**Methyl-accepting chemotaxis protein III (trg), Escherichia coli**

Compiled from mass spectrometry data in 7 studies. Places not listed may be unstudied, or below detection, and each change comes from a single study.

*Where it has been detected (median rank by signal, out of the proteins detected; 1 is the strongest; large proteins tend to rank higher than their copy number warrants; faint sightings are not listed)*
• biofilm	no. 780 of 2400 (1 study)

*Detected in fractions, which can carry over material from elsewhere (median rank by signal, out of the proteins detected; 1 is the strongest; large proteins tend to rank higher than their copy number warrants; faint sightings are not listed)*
• cultured cells, inclusion bodies	no. 220 of 1100 (1 study)

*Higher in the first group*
• Escherichia coli K-12 MG1655 cells grown in Gutnick minimal medium and nitrogen-starved for 24 h | hfq deletion vs wild type | 4.9x (n=3)

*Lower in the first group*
• Escherichia coli K-12 cells growing in LB | 90 min outgrowth vs stationary phase (0 min) | 3.7x (n=2)
• Escherichia coli BW25113 cells grown in Mueller Hinton broth, exponential phase | tolC ybjP double deletion vs wild type, exponential phase | quantified only in WT exponential (n=3)
• Escherichia coli BW25113 cells grown in Mueller Hinton broth, stationary phase | tolC ybjP double deletion vs wild type, stationary phase | quantified only in WT stationary (n=3)
• Escherichia coli K-12 MG1655 cells in late stationary phase LB culture | tsp deletion vs wild type | 7.4x (n=3)

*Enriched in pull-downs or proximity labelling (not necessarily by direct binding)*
• anti-GFP MS2-GFP pull-downs of MS2-site-tagged RNAs from E. coli minicells | bglG mRNA pull-down vs 6xbs no-mRNA control | 2.2x (n=3)
• anti-GFP MS2-GFP pull-downs of MS2-site-tagged RNAs from E. coli minicells | cheA mRNA pull-down vs 6xbs no-mRNA control | 3.1x (n=3)